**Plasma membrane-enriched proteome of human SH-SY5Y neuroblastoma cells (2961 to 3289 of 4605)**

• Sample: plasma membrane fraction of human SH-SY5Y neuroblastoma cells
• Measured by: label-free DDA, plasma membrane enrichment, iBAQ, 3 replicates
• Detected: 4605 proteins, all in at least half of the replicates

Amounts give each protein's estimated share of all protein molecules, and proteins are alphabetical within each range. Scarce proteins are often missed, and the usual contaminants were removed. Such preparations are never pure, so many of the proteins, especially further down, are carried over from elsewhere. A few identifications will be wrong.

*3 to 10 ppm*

• AAGAB
• AASS
• ABCA2
• ABCB10
• ABCB8
• ACAA1
• ACIN1
• ACSL4
• ACTR10
• ACVR1B
• ADAM23
• ADCY9
• AHCYL1
• AKAP5
• ARFIP1
• ARIH2
• ARL13B
• ARV1
• ASB9
• ATP9B
• B4GAT1
• BAZ1B
• BCLAF1
• BICD1
• C1GALT1C1
• C8orf33
• CAAP1
• CABLES2
• CACHD1
• CALCOCO2
• CCNB1
• CD2BP2
• CDC42EP4
• CDCA3
• CDK16
• CDV3
• CEBPZ
• CELSR2
• CEP97
• CFAP20
• CHCHD5
• CHSY1
• CIB1
• CLASP2
• CLCN4
• CLN8
• CNN2
• COL6A1
• COMMD3
• COMMD8
• CPT1C
• CPT2
• CRLF3
• CSNK1E
• CTBP1
• CTBP2
• CTNNBL1
• CYP2U1
• CYP7B1
• DAAM1
• DCAF7
• DCUN1D1
• DDX27
• DENND11
• DERA
• DESI2
• DHX36
• DIAPH1
• DIP2B
• DIRAS1
• DIS3
• DLAT
• DLG3
• DNAJA3
• DNMT1
• DPP3
• DPYSL4
• DVL2
• EDC3
• EDNRA
• EHD4
• EIF2B3
• EIPR1
• ELAVL4
• ELOVL6
• ENTREP3
• EXOC2
• EXOC8
• EXOSC4
• EXTL3
• FAM114A2
• FBXO7
• FNTA
• FOXK1
• FSTL1
• FUT11
• FUT8
• GALNT11
• GALNT14
• GAPVD1
• GEMIN4
• GEMIN5
• GFPT1
• GLDC
• GLS
• GLT8D1
• GOT1
• GPN1
• GPSM1
• GRK6
• GRWD1
• GSTM2
• GTF3C1
• GTF3C3
• GTPBP1
• HAUS5
• HEATR6
• HERPUD1
• HIBCH
• HIF1AN
• HK2
• HMGCS1
• HMMR
• HNRNPUL1
• HOOK3
• INPPL1
• IPO8
• IRGQ
• ISY1
• KCTD3
• KDM1A
• KIFBP
• KLHL13
• LANCL2
• LIG3
• LIMCH1
• LLGL1
• LPAR2
• LRRN3
• LSM1
• LTV1
• LUC7L
• LYRM7
• LYSMD3
• LZIC
• MAGEC1
• MAIP1
• MARK2
• MAT2B
• MAZ
• MBTPS2
• MCM4
• MCM6
• METAP1
• MFAP1
• MFSD14B/MFSD14CP
• MMP2
• MRPL11
• MRPL14
• MRPL17
• MRPL18
• MRPL39
• MRPS18A
• MRPS23
• MRPS25
• MRPS35
• MSI1
• MSI2
• MTMR1
• MTREX
• MVB12A
• NBAS
• NCDN
• NGDN
• NIBAN2
• NIT2
• NLGN2
• NLGN4X
• NOC2L
• NOMO2/NOMO3
• NOP9
• NUDCD1
• NXF1
• OGDH
• OPA3
• OXCT1
• P2RX4
• PAK1IP1
• PAK4
• PAM
• PAPSS1
• PARVB
• PCDHB16
• PCDHB2
• PCNP
• PDCD11
• PDCD4
• PDF
• PDHA1
• PDXP
• PES1
• PGAP6
• PHPT1
• PLAA
• PLAUR
• PLCB3
• PLCB4
• PLEKHO1
• PLXNB1
• PNPT1
• POLDIP2
• POLR2B
• PPAN
• PPDPF
• PPFIBP1
• PPP1R18
• PPP1R8
• PPP6R3
• PPT2
• PROCR
• PRPSAP1
• PRR11
• PRRC1
• PSMD10
• PWP2
• QPRT
• RAB30
• RBBP7
• RBM17
• RBM22
• REC8
• RETSAT
• RFFL
• RMDN1
• RNASET2
• RNF126
• RPRD1B
• RRP15
• RRP8
• SBDS
• SDC2
• SEC24D
• SEMA4D
• SENP3
• SEPHS1
• SFXN4
• SH3PXD2B
• SKIC8
• SLAIN2
• SLC10A7
• SLC25A17
• SLC25A40
• SLC25A44
• SLC35A3
• SLC36A1
• SLC38A10
• SLC41A1
• SLC41A3
• SLC6A9
• SLC8A1
• SMARCB1
• SMARCC1
• SMARCD1
• SMARCE1
• SMO
• SNRK
• SNW1
• SNX17
• SPC24
• SPC25
• SPPL2B
• SRPK2
• SRRT
• ST3GAL4
• STAMBP
• STRN4
• STX17
• SUMF1
• SUN2
• SYAP1
• SYMPK
• SYT4
• TBC1D15
• TBCE
• TCERG1
• TCOF1
• TEX10
• TLN2
• TMEM161A
• TMEM229A
• TMEM63A
• TMEM68
• TOP2B
• TP53I3
• TPRG1L
• TRAPPC5
• TRIP12
• TRMT10C
• TTC13
• TUBGCP3
• TYW1
• U2SURP
• UBA6
• UBFD1
• UBQLN4
• UBTD1
• UGCG
• UGP2
• UNC119B
• USP6NL
• UXS1
• VAC14
• VAMP5
• VPS16
• VPS33A
• VPS4B
• VPS51
• WDR3
• WDR48
• XRN2
• ZC3H15
• ZCCHC3
• ZDHHC20
• ZDHHC6
• ZDHHC7
• ZFR
• ZNF248/ZNF124/ZNF491/…
• ZNF578/ZNF808
• ZNRF2